== Os11g0499600, Os11g0499600 protein, Oryza sativa ==

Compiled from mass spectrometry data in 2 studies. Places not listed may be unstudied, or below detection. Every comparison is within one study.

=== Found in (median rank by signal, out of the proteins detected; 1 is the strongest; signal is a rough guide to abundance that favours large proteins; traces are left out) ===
seed [no. 1100 of 6000 (1 study)]

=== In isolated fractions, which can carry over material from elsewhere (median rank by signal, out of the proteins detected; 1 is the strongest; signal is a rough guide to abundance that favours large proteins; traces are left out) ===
leaf sheath, plasma membrane [no. 560 of 1900 (1 study)]

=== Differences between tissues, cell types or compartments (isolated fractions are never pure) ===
seed vs leaf, in Oryza sativa: 17× higher (n=3)